**Schizosaccharomyces pombe rps101 – Small ribosomal subunit protein eS1A**

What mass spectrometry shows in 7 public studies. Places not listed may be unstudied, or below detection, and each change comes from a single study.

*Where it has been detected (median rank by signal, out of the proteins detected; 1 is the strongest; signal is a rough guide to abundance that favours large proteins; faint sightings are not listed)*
cultured cells — no. 300 of 1800 (4 studies, 37 to 540)

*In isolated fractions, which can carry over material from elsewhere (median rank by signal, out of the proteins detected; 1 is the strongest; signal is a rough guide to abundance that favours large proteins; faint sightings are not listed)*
cultured cells, culture medium — no. 150 of 2800 (1 study)

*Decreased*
phosphate-free medium for 8 h vs before starvation, in Schizosaccharomyces pombe whole-cell lysates: 2.8×
phosphate-free medium for 12 h vs before starvation, in Schizosaccharomyces pombe whole-cell lysates: 4.9×
phosphate-free medium for 24 h vs before starvation, in Schizosaccharomyces pombe whole-cell lysates: 7.7×

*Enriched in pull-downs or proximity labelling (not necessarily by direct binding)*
Ino80-3HA pull-down vs untagged control, in anti-HA pull-downs from fission yeast cells: 2.1× (n=3)